# At3g11880, AT3g11880/F26K24_17 in Arabidopsis thaliana [AT3G11880]

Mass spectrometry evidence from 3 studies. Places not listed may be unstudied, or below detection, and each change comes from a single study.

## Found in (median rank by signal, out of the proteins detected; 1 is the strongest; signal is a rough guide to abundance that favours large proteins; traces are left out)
- seed	#5400 of 7800 (1 study)

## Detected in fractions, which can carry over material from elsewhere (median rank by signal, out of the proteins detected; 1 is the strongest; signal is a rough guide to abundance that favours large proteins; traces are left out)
- leaf, membranes	#300 of 1500 (1 study)

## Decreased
- 24 h white light vs 0 h (etiolated) — whole seedlings of Arabidopsis thaliana Col-0 grown 3 days in the dark — 1.6-fold (n=3)
- 72 h white light vs 0 h (etiolated) — whole seedlings of Arabidopsis thaliana Col-0 grown 3 days in the dark — 1.7-fold (n=3)
- 96 h white light vs 0 h (etiolated) — whole seedlings of Arabidopsis thaliana Col-0 grown 3 days in the dark — 1.6-fold (n=3)